prdA, D-proline reductase proprotein prdA, Clostridioides difficile [Q17ZY9]

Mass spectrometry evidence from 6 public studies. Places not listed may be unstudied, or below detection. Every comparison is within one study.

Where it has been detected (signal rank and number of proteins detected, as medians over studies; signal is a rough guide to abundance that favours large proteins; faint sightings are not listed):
cultured cells (Clostridioides difficile with Agathobacter rectalis); no. 51 of 1700 (1 study)
cultured cells; no. 120 of 1600 (3 studies, 24 to 140)
spores; no. 200 of 1100 (1 study)

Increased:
Clostridioides difficile ATCC 9689 cells grown in RCM medium in a transwell bottom chamber | co-culture with Bifidobacterium longum (separated by transwell membrane, 10 h) vs monoculture | 2.5-fold (n=4)
Clostridioides difficile 630 grown anaerobically in mGAM medium | co-culture with Agathobacter rectalis vs mono-culture | 2.2-fold (n=4)

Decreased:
spores of Clostridioides difficile 630 vs vegetative cells of Clostridioides difficile 630 grown in culture | spores vs vegetative cells | 2.6-fold (n=3)